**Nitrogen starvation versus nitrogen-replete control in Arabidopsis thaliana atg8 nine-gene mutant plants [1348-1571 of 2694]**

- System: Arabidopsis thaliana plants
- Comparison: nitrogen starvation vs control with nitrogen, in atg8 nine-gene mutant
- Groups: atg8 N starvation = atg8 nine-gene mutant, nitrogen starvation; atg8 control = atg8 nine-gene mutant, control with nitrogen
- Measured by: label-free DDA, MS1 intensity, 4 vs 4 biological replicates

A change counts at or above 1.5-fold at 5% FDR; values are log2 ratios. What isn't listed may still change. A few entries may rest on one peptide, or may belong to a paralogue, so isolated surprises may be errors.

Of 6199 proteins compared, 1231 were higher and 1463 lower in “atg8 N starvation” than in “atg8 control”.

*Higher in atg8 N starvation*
- Transmembrane 9 superfamily member 11 (TMN11); +1.1, 4/4 agree
- Flavonol 7-O-rhamnosyltransferase (UGT89C1); +1.1, 4/4 agree
- Ras-related protein RABB1b (RABB1B); +1.1, 4/4 agree
- Protein PEROXIN-4 (PEX4); +1.1, 4/4 agree
- Glutathione gamma-glutamylcysteinyltransferase 1 (PCS1); +1.1, 4/4 agree
- (thale cress) hypothetical protein (At5g10830); +1.1, 4/4 agree
- Polyadenylate-binding protein 2 (PABN2); +1.1, 4/4 agree
- RESPONSIVE TO DESICCATION 2 (At2g21620); +1.1, 4/4 agree
- Probable protein phosphatase 2C 58 (At4g28400); +1.1, 4/4 agree
- Defensin-like protein 205 (At3g05730); +1.1, 4/4 agree
- Dienelactone hydrolase domain-containing protein (At3g23600); +1.1, 4/4 agree
- GEM-like protein 1 (FIP1); +1.1, 4/4 agree
- Diphthine methyltransferase (At5g63010); +1.1, 4/4 agree
- Alcohol dehydrogenase-like 6 (At5g24760); +1.1, 4/4 agree
- Transmembrane protein (At4g00585); +1.1, 4/4 agree
- UDP-glycosyltransferase 73B3 (UGT73B3); +1.0, 4/4 agree
- Probable fructokinase-7 (At5g51830); +1.0, 4/4 agree
- ubiquitin fusion degradation 1 (At2g21270); +1.0, 4/4 agree
- Transcriptional corepressor LEUNIG_HOMOLOG (LUH); +1.0, 4/4 agree
- SNAP25 homologous protein SNAP33 (SNAP33); +1.0, 4/4 agree
- Terpenoid synthase 25 (TPS25); +1.0, 4/4 agree
- Gluconokinase (At2g16790); +1.0, 4/4 agree
- Sugar transporter ERD6-like 17 (SFP1); +1.0, 4/4 agree
- Uncharacterized protein (At5g24460); +1.0, 4/4 agree
- Outer envelope pore protein 16-1, chloroplastic (OEP161); +1.0, 4/4 agree
- Dihydropyrimidine dehydrogenase (NADP(+)), chloroplastic (PYD1); +1.0, 4/4 agree
- Transmembrane/coiled-coil protein (DUF726) (At4g36210); +1.0, 4/4 agree
- Pyrophosphate-energized membrane proton pump 3 (AVPL2); +1.0, 4/4 agree
- Protein farnesyltransferase subunit beta (FTB); +1.0, 4/4 agree
- Vacuolar protein sorting-associated protein 35B (VPS35B); +1.0, 4/4 agree
- Phosphoglucan phosphatase DSP4, chloroplastic (DSP4); +1.0, 4/4 agree
- Probable inactive nicotinamidase At3g16190 (At3g16190); +1.0, 4/4 agree
- Glucan endo-1,3-beta-glucosidase 6 (At5g58090); +1.0, 4/4 agree
- Uncharacterized protein At5g23110 (At5g23110); +1.0, 4/4 agree
- Topless-related protein 1 (TPR1); +1.0, 4/4 agree
- Protein AE7 (AE7); +1.0, 4/4 agree
- Probable ubiquitin-conjugating enzyme E2 23 (UBC23); +1.0, 4/4 agree
- Alanine--glyoxylate aminotransferase 2 homolog 2, mitochondrial (AGT3); +1.0, 4/4 agree
- Phenylcoumaran benzylic ether reductase 1 (PCBER1); +1.0, 4/4 agree
- Fasciclin-like arabinogalactan protein 18 (FLA18); +1.0, 4/4 agree
- Peptidyl-prolyl cis-trans isomerase PASTICCINO1 (PAS1); +1.0, 4/4 agree
- Uncharacterized protein (At5g23510); +1.0, 4/4 agree
- Glucan endo-1,3-beta-glucosidase 5 (At4g31140); +1.0, 4/4 agree
- UDP-glycosyltransferase 71C5 (UGT71C5); +1.0, 4/4 agree
- Bifunctional dTDP-4-dehydrorhamnose 3,5-epimerase/dTDP-4-dehydrorhamnose reductase (NRS/ER); +1.0, 4/4 agree
- Alpha/beta-Hydrolases superfamily protein (At1g29840); +1.0, 4/4 agree
- Amidophosphoribosyltransferase 1, chloroplastic (ASE1); +1.0, 4/4 agree
- Mitogen-activated protein kinase 3 (MPK3); +1.0, 4/4 agree
- Putative WEB family protein At1g65010, chloroplastic (At1g65010); +1.0, 4/4 agree
- SALT-TOLERANCE 32 (AT1G27760.3); +1.0, 4/4 agree
- Succinate dehydrogenase assembly factor 4 (At5g67490); +1.0, 4/4 agree
- Isoamylase 2, chloroplastic (ISA2); +1.0, 4/4 agree
- Bifunctional aspartate aminotransferase and glutamate/aspartate-prephenate aminotransferase (PAT); +1.0, 4/4 agree
- Homogentisate 1,2-dioxygenase (HGO); +1.0, 4/4 agree
- ATP-dependent 6-phosphofructokinase 7 (PFK7); +1.0, 4/4 agree
- Glucose-6-phosphate 1-dehydrogenase 6, cytoplasmic (G6PD6); +1.0, 4/4 agree
- Alcohol dehydrogenase-like 2 (At1g22440); +1.0, 4/4 agree
- Peptide N-acetyl-beta-D-glucosaminyl asparaginase amidase A N-terminal domain-containing protein (At3g14920); +1.0, 4/4 agree
- soluble epoxide hydrolase (AT2G26740.1); +1.0, 4/4 agree
- Diphthine--ammonia ligase (At3g04480); +1.0, 4/4 agree
- Monodehydroascorbate reductase 2 (MDAR2); +1.0, 4/4 agree
- Alpha/beta-Hydrolases superfamily protein (At2g24280); +1.0, 4/4 agree
- Probable aldo-keto reductase 2 (AGD2); +1.0, 4/4 agree
- Succinate dehydrogenase assembly factor 2, mitochondrial (SDHAF2); +1.0, 4/4 agree
- Probable inactive receptor kinase At5g16590 (At5g16590); +1.0, 4/4 agree
- Thiosulfate sulfurtransferase 18 (STR18); +1.0, 4/4 agree
- Heptahelical transmembrane protein 2 (HHP2); +1.0, 4/4 agree
- (thale cress) hypothetical protein (At1g04290); +1.0, 4/4 agree
- Alkaline/neutral invertase A, mitochondrial (INVA); +1.0, 4/4 agree
- Glucosamine 6-phosphate N-acetyltransferase (GNA1); +1.0, 4/4 agree
- Nucleolar-like protein (At3g57780); +1.0, 4/4 agree
- IAA-amino acid hydrolase ILR1 (ILR1); +1.0, 4/4 agree
- Cytidine deaminase 1 (CDA1); +1.0, 4/4 agree
- Protein arginine N-methyltransferase 1.6 (PRMT16); +1.0, 4/4 agree
- Dihydrofolate synthetase (DHFS); +1.0, 4/4 agree
- Non-specific phospholipase C3 (NPC3); +1.0, 4/4 agree
- Pyruvate decarboxylase 2 (PDC2); +1.0, 4/4 agree
- Peptide-N(4)-(N-acetyl-beta-glucosaminyl)asparagine amidase (PNG1); +1.0, 4/4 agree
- Protein NBR1 homolog (NBR1); +1.0, 4/4 agree
- Alcohol dehydrogenase-like protein (At3g26770); +1.0, 4/4 agree
- Cyclase-like protein 1 (CYCLASE1); +1.0, 4/4 agree
- Tubulin beta-8 chain (TUBB8); +1.0, 4/4 agree
- SIT4 phosphatase-associated family protein (At1g30470); +1.0, 4/4 agree
- KONJAC 2 (At2g04650); +1.0, 4/4 agree
- Cytochrome b561 and DOMON domain-containing protein At3g07570 (At3g07570); +1.0, 4/4 agree
- Nicotianamine synthase 3 (NAS3); +1.0, 4/4 agree
- (thale cress) hypothetical protein (At1g21670); +1.0, 4/4 agree
- Aminopeptidase P1 (APP1); +1.0, 4/4 agree
- F-actin-capping protein subunit alpha (At3g05520); +1.0, 4/4 agree
- Dihydropyrimidinase (PYD2); +1.0, 4/4 agree
- Protein RETICULATA-RELATED 4, chloroplastic (RER4); +1.0, 4/4 agree
- (thale cress) hypothetical protein (At5g20400); +1.0, 4/4 agree
- Protein AIG2 B (AIG2B); +1.0, 4/4 agree
- Non-lysosomal glucosylceramidase (At5g49900); +1.0, 4/4 agree
- Phosphoethanolamine N-methyltransferase 1 (NMT1); +1.0, 4/4 agree
- Alpha-dioxygenase 1 (DOX1); +1.0, 4/4 agree
- Mannosyl-oligosaccharide 1,2-alpha-mannosidase MNS2 (MNS2); +1.0, 4/4 agree
- Binding partner of ACD11 1 (BPA1); +1.0, 4/4 agree
- XPO1-Interacting WD40 protein 1 (At1g15470); +1.0, 4/4 agree
- DNA J protein C65 (At1g77930); +1.0, 4/4 agree
- Bifunctional TENA-E protein (TENA_E); +1.0, 4/4 agree
- soluble epoxide hydrolase (At4g02340); +1.0, 4/4 agree
- Butanoate--CoA ligase AAE1 (AAE1); +1.0, 4/4 agree
- Probable plastid-lipid-associated protein 1, chloroplastic (PAP1); +0.9, 4/4 agree
- RAF-like serine/threonine-protein kinase 24 (RAF24); +0.9, 4/4 agree
- Heavy metal-associated isoprenylated plant protein 25 (HIPP25); +0.9, 4/4 agree
- Long chain acyl-CoA synthetase 6, peroxisomal (LACS6); +0.9, 4/4 agree
- E3 ubiquitin-protein ligase RGLG1 (RGLG1); +0.9, 4/4 agree
- Probable cysteine protease RD21B (RD21B); +0.9, 4/4 agree
- DUF538 family protein (At3g07470); +0.9, 4/4 agree
- cytochrome P450, family 77, subfamily A, polypeptide 5 pseudogene (At3g18270); +0.9, 4/4 agree
- Serine/threonine-protein kinase ATG1a (ATG1A); +0.9, 4/4 agree

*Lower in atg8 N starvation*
- Glutamine synthetase, chloroplastic/mitochondrial (GLN2); -1.5, 4/4 agree
- Ypt/Rab-GAP domain of gyp1p superfamily protein (At2g20440); -1.5, 4/4 agree
- Small ribosomal subunit protein uS4c (rps4); -1.5, 4/4 agree
- Stearoyl-[acyl-carrier-protein] 9-desaturase 6, chloroplastic (S-ACP-DES6); -1.5, 4/4 agree
- Thioredoxin-like 2-2, chloroplastic (At4g29670); -1.5, 4/4 agree
- Probable glycosyltransferase At5g03795 (At5g03795); -1.5, 4/4 agree
- Eukaryotic translation initiation factor 2 subunit alpha (EIF2A); -1.5, 4/4 agree
- Large ribosomal subunit protein bL9c (RPL9); -1.5, 4/4 agree
- Serine/threonine-protein kinase 52 (CBC2); -1.5, 4/4 agree
- Peroxidase 39 (PER39); -1.5, 4/4 agree
- Bifunctional aspartokinase/homoserine dehydrogenase 2, chloroplastic (AKHSDH2); -1.5, 4/4 agree
- cytochrome P450, family 705, subfamily A, polypeptide 33 (AT3G20960.2); -1.5, 3/3 agree
- RGG repeats nuclear RNA binding protein B (RGGB); -1.5, 4/4 agree
- GDSL esterase/lipase APG (APG); -1.5, 3/3 agree
- Cell division protein FtsY homolog, chloroplastic (CPFTSY); -1.5, 4/4 agree
- Cell division cycle 5-like protein (CDC5); -1.5, 4/4 agree
- non-specific serine/threonine protein kinase (At4g23050); -1.5, 4/4 agree
- DEAD-box ATP-dependent RNA helicase 6 (RH6); -1.5, 4/4 agree
- Ribosomal RNA-processing protein 43 (At1g60080); -1.5, 4/4 agree
- Chaperonin 60 subunit beta 2, chloroplastic (CPN60B2); -1.5, 4/4 agree
- Large ribosomal subunit protein bL35c (RPL35); -1.5, 3/3 agree
- Large ribosomal subunit protein uL2cz/uL2cy (rpl2-A); -1.5, 4/4 agree
- Chaperonin 60 subunit beta 1, chloroplastic (CPN60B1); -1.5, 4/4 agree
- Large ribosomal subunit protein uL30z (RPL7A); -1.5, 4/4 agree
- Casein kinase II subunit alpha-4, chloroplastic (CKA4); -1.5, 4/4 agree
- Uncharacterized protein At2g39710 (At2g39710); -1.5, 4/4 agree
- Ribonucleoside-diphosphate reductase small chain C (TSO2); -1.5, 4/4 agree
- THO complex subunit 4B (ALY2); -1.5, 4/4 agree
- SWI/SNF complex component SNF12 homolog (At5g14170); -1.5, 4/4 agree
- YlmG homolog protein 1-1, chloroplastic (YLMG1-1); -1.5, 4/4 agree
- Cytochrome-c oxidase/ electron carrier (At4g21105); -1.5, 4/4 agree
- 4-hydroxy-3-methylbut-2-enyl diphosphate reductase, chloroplastic (ISPH); -1.5, 4/4 agree
- Glutamate synthase 1 [NADH], chloroplastic (GLT1); -1.5, 4/4 agree
- 15-cis-phytoene desaturase, chloroplastic/chromoplastic (PDS); -1.5, 4/4 agree
- Cyclin-dependent kinases regulatory subunit 2 (CKS2); -1.5, 2/2 agree
- Chaperonin 60 subunit alpha 1, chloroplastic (CPN60A1); -1.5, 4/4 agree
- Protein BOLA1, chloroplastic (BOLA1); -1.5, 3/3 agree
- Copper chaperone for superoxide dismutase, chloroplastic/cytosolic (CCS); -1.5, 4/4 agree
- 2-phosphoglycolate phosphatase 1 (AT5G36700.1); -1.5, 4/4 agree
- Enoyl reductase (ER) domain-containing protein (At3g56460); -1.5, 4/4 agree
- Nodulin homeobox (NDX); -1.5, 4/4 agree
- Indole glucosinolate O-methyltransferase 2 (IGMT2); -1.5, 2/2 agree
- Glycine-rich RNA-binding protein RZ1A (RZ1A); -1.5, 4/4 agree
- Telomerase reverse transcriptase (TERT); -1.5, 4/4 agree
- Coproporphyrinogen-III oxidase 1, chloroplastic (CPX1); -1.5, 4/4 agree
- At1g32160/F3C3_6 (At1g32160); -1.4, 4/4 agree
- Serine/threonine-protein kinase TOR (TOR); -1.4, 4/4 agree
- Cytoplasmic tRNA 2-thiolation protein 2 (CTU2); -1.4, 4/4 agree
- Peptidyl-prolyl cis-trans isomerase CYP95 (CYP95); -1.4, 4/4 agree
- Carboxymethylenebutenolidase homolog (At1g35420); -1.4, 4/4 agree
- (thale cress) hypothetical protein (At1g09150); -1.4, 4/4 agree
- At1g61690 (At1g61690); -1.4, 4/4 agree
- Cyclin-T1-5 (CYCT1-5); -1.4, 4/4 agree
- DEAD-box ATP-dependent RNA helicase 20 (RH20); -1.4, 4/4 agree
- Septum site-determining protein minD homolog, chloroplastic (MIND1); -1.4, 4/4 agree
- Adenylyl-sulfate kinase 2, chloroplastic (APK2); -1.4, 4/4 agree
- ISWI chromatin-remodeling complex ATPase CHR11 (CHR11); -1.4, 4/4 agree
- 3-oxoacyl-[acyl-carrier-protein] reductase, chloroplastic (At1g24360); -1.4, 4/4 agree
- Eukaryotic translation initiation factor 4B1 (EIF4B1); -1.4, 4/4 agree
- U1 small nuclear ribonucleoprotein 70 kDa (RNU1); -1.4, 4/4 agree
- Single-stranded DNA-binding protein WHY1, chloroplastic (WHY1); -1.4, 4/4 agree
- S-adenosyl-L-methionine-dependent tRNA 4-demethylwyosine synthase (TYW1); -1.4, 4/4 agree
- ABC transporter I family member 6, chloroplastic (ABCI6); -1.4, 4/4 agree
- Expressed protein (At2g36145); -1.4, 4/4 agree
- Glutamate--tRNA ligase, cytoplasmic (At5g26710); -1.4, 4/4 agree
- Probable enoyl-CoA hydratase 1, peroxisomal (ECHIA); -1.4, 4/4 agree
- Translation initiation factor eIF2B subunit epsilon (At2g34970); -1.4, 4/4 agree
- Oxygen-evolving enhancer protein 1-2, chloroplastic (PSBO2); -1.4, 4/4 agree
- Small ribosomal subunit protein bTHXc (RPS31); -1.4, 4/4 agree
- HYPOXIA RESPONSE UNKNOWN PROTEIN 26 (At3g10020); -1.4, 3/3 agree
- Transducin/WD40-2 Protien (At5g24710); -1.4, 4/4 agree
- Neurofilament heavy protein (At1g70100); -1.4, 2/2 agree
- Vacuolar protein-sorting-associated protein 11 homolog (VPS11); -1.4, 4/4 agree
- Pyruvate dehydrogenase E1 component subunit beta-3, chloroplastic (E1-BETA-2); -1.4, 4/4 agree
- Uncharacterized protein At2g35820 (At2g35820); -1.4, 4/4 agree
- Serine hydroxymethyltransferase 1, mitochondrial (SHM1); -1.4, 4/4 agree
- Mitochondrial Rho GTPase 1 (MIRO1); -1.4, 4/4 agree
- (thale cress) hypothetical protein (At3g18295); -1.4, 4/4 agree
- ISWI chromatin-remodeling complex ATPase CHR17 (CHR17); -1.4, 4/4 agree
- Protein disulfide-isomerase like 2-2 (PDIL2-2); -1.4, 4/4 agree
- Zinc finger FYVE domain protein (At2g25730); -1.4, 4/4 agree
- leucine zipper-EF-hand-containing transmembrane protein 1 (AT3G59820.2); -1.4, 4/4 agree
- Photosystem II repair protein PSB27-H1, chloroplastic (PSB27-1); -1.4, 4/4 agree
- Uncharacterized protein (At1g33050); -1.4, 4/4 agree
- Zinc finger CCCH domain-containing protein 21 (At2g20280); -1.4, 4/4 agree
- Ankyrin repeat family protein (At4g19150); -1.4, 4/4 agree
- GD3B (At4g20720); -1.4, 4/4 agree
- Putative ion channel POLLUX-like 1 (At5g02940); -1.4, 4/4 agree
- tRNA methyltransferase 61 (At5g14600); -1.4, 4/4 agree
- Isoleucine--tRNA ligase, cytoplasmic (At4g10320); -1.4, 4/4 agree
- SKU5 similar 4 (AT4G22010.1); -1.4, 4/4 agree
- Protein CROWDED NUCLEI 3 (CRWN3); -1.4, 4/4 agree
- Root System Architecture 1 (At4g28410); -1.4, 4/4 agree
- Developmentally-regulated G-protein 3 (DRG3); -1.4, 4/4 agree
- WD repeat-containing protein 55 (WDR55); -1.4, 4/4 agree
- Translation machinery-associated protein 22 (At5g11900); -1.4, 4/4 agree
- Aspartate--tRNA ligase 2, cytoplasmic (IBI1); -1.4, 4/4 agree
- ATP synthase subunit beta, chloroplastic (atpB); -1.4, 4/4 agree
- (thale cress) hypothetical protein (At5g17840); -1.4, 4/4 agree
- Ketol-acid reductoisomerase, chloroplastic (At3g58610); -1.4, 4/4 agree
- Thioredoxin M4, chloroplastic (At3g15360); -1.4, 4/4 agree
- Cyclin-dependent kinase C-2 (CDKC-2); -1.4, 4/4 agree
- Serine carboxypeptidase-like 35 (SCPL35); -1.4, 4/4 agree
- 31 kDa ribonucleoprotein, chloroplastic (CP31A); -1.3, 4/4 agree
- Large ribosomal subunit protein uL18c (RPL18); -1.3, 4/4 agree
- Thioredoxin-like protein CXXS1 (CXXS1); -1.3, 4/4 agree
- Actin-related protein 2/3 complex subunit 2A (ARPC2A); -1.3, 4/4 agree
- DNA-binding enhancer protein-like protein (At3g06610); -1.3, 4/4 agree
- Uridine kinase-like protein 3 (UKL3); -1.3, 4/4 agree
- NAD(P)-binding Rossmann-fold superfamily protein (At1g66130); -1.3, 4/4 agree
- Large ribosomal subunit protein uL6c (RPL6); -1.3, 4/4 agree
- Isoleucine--tRNA ligase, chloroplastic/mitochondrial (OVA2); -1.3, 4/4 agree